## DG 18:1_22:4

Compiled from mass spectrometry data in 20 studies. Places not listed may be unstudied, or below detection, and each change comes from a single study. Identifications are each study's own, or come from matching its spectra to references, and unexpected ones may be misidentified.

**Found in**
* liver (Mus musculus)	4 studies
* basal ganglia (Mus musculus)	2 studies
* cerebellum (Mus musculus)	2 studies
* hippocampus (Mus musculus)	2 studies
* hypothalamus (Mus musculus)	2 studies
* medulla (Mus musculus)	2 studies
* midbrain (Mus musculus)	2 studies
* olfactory bulb (Mus musculus)	2 studies
* pons (Mus musculus)	2 studies
* thalamus (Mus musculus)	2 studies
* liver tumor (Mus musculus)	2 studies
* 17CM98 cells (Canis lupus familiaris)	1 study
* Abram cells (Canis lupus familiaris)	1 study
* Angus cells (Canis lupus familiaris)	1 study
* Bliley cells (Canis lupus familiaris)	1 study
* CML6M cells (Canis lupus familiaris)	1 study
* CMT12 cells (Canis lupus familiaris)	1 study
* CMT27 cells (Canis lupus familiaris)	1 study
* CTAC cells (Canis lupus familiaris)	1 study
* Cindy-HSA cells (Canis lupus familiaris)	1 study
* D17 cells (Canis lupus familiaris)	1 study
* DH82 cells (Canis lupus familiaris)	1 study
* Den-HSA cells (Canis lupus familiaris)	1 study
* Gracie cells (Canis lupus familiaris)	1 study
* HMPOS cells (Canis lupus familiaris)	1 study
* Moresco cells (Canis lupus familiaris)	1 study
* Nike cells (Canis lupus familiaris)	1 study
* OS24 cells (Canis lupus familiaris)	1 study
* OSA8 cells (Canis lupus familiaris)	1 study
* PARKS cells (Canis lupus familiaris)	1 study
* SB cells (Canis lupus familiaris)	1 study
* STSA-1 cells (Canis lupus familiaris)	1 study
* Tyler1 cells (Canis lupus familiaris)	1 study
* Tyler2 cells (Canis lupus familiaris)	1 study
* Yamane cells (Canis lupus familiaris)	1 study
* skeletal muscle (Danio rerio)	1 study
* bone (Homo sapiens)	1 study
* U2OS cells (Homo sapiens)	1 study
* MCF-7 cells (Homo sapiens)	1 study
* T-47D cells (Homo sapiens)	1 study
* A549 cells (Homo sapiens)	1 study
* MIA PaCa-2 cells (Homo sapiens)	1 study
* bone marrow-derived macrophages (Mus musculus)	1 study
* cerebral cortex (Mus musculus)	1 study
* retina (Mus musculus)	1 study
* lung (Mus musculus)	1 study
* lung (Mus musculus with Mycobacterium tuberculosis)	1 study
* blood plasma (Mus musculus)	1 study
* inguinal adipose tissue (Mus musculus)	1 study
* perigonadal adipose tissue (Mus musculus)	1 study
* brain (Mus musculus)	1 study
* white adipose tissue (Myotis lucifugus)	1 study
* blood plasma (Rattus norvegicus)	1 study

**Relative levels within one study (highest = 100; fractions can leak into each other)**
* Mus musculus: medulla 100, pons 78, cerebellum 76, thalamus 56, down to olfactory bulb 21

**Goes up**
* after meal vs before meal, control low-fat diet, in blood plasma of rats fed a low-fat control diet: 1.9x (n=10)
* high-fat diet vs low-fat control diet, before meal, in blood plasma of rats fed a high-fat diet vs blood plasma of rats fed a low-fat control diet: 2.8x (n=10)
* high-fat diet vs low-fat control diet, after meal, in blood plasma of rats fed a high-fat diet vs blood plasma of rats fed a low-fat control diet: 1.9x (n=10)
* TLR2 ligand (48 h) vs untreated, in bone marrow-derived macrophages from male C57BL/6J mice: 2.7x (n=4)
* TLR3 ligand (48 h) vs untreated, in bone marrow-derived macrophages from male C57BL/6J mice: 1.7x (n=4)
* TLR4 ligand (48 h) vs untreated, in bone marrow-derived macrophages from male C57BL/6J mice: 2.5x (n=4)
* TLR7 ligand (48 h) vs untreated, in bone marrow-derived macrophages from male C57BL/6J mice: 4x (n=4)
* TLR9 ligand (48 h) vs untreated, in bone marrow-derived macrophages from male C57BL/6J mice: 3.9x (n=4)
* TLR7 ligand (24 h) vs untreated, in bone marrow-derived macrophages differentiated in culture from C57BL/6J mice: 1.9x (n=4)
* TLR9 ligand (24 h) vs untreated, in bone marrow-derived macrophages differentiated in culture from C57BL/6J mice: 1.7x (n=4)
* TLR2 ligand (48 h) vs untreated, in bone marrow-derived macrophages differentiated in culture from C57BL/6J mice: 2.1x (n=4)
* TLR7 ligand (48 h) vs untreated, in bone marrow-derived macrophages differentiated in culture from C57BL/6J mice: 2.8x (n=4)
* TLR9 ligand (48 h) vs untreated, in bone marrow-derived macrophages differentiated in culture from C57BL/6J mice: 2.9x (n=4)
* TLR2 ligand (48 h) vs untreated, in bone marrow-derived macrophages from C57BL/6J mice: 3x (n=4)
* TLR4 ligand (48 h) vs untreated, in bone marrow-derived macrophages from C57BL/6J mice: 2.4x (n=4)
* TLR7 ligand (48 h) vs untreated, in bone marrow-derived macrophages from C57BL/6J mice: 3.6x (n=4)
* TLR9 ligand (48 h) vs untreated, in bone marrow-derived macrophages from C57BL/6J mice: 3.3x (n=4)
* TLR4 ligand (48 h) vs untreated, in MyD88 knockout, in bone marrow-derived macrophages from C57BL/6J mice: 1.9x (n=4)
* TLR4 ligand vs untreated, in bone marrow-derived macrophages from C57BL/6J mice, wild-type: 2.4x (n=4)
* TLR4 ligand plus interferon-gamma vs untreated, in bone marrow-derived macrophages from C57BL/6J mice, wild-type: 1.9x (n=4)
* TLR4 ligand vs untreated, in IFNAR knockout cells, in bone marrow-derived macrophages from C57BL/6J mice, IFNAR knockout: 2.2x (n=4)
* chronic 10% CCl4 vs olive oil control, in liver of adult male mice: 1.7x (n=6)
* palbociclib (200 nM, 7 days) vs DMSO, in human T-47D breast cancer cells: 1.5x (n=4)

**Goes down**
* 4 weeks after Mycobacterium tuberculosis infection vs uninfected, in lung of adult female BALB/c mice: 1.6x (n=6)

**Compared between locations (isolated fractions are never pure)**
* cerebellum vs cerebral cortex, in brain regions of 92-week-old wild-type C57BL/6N mice: 2.5x higher (n=16)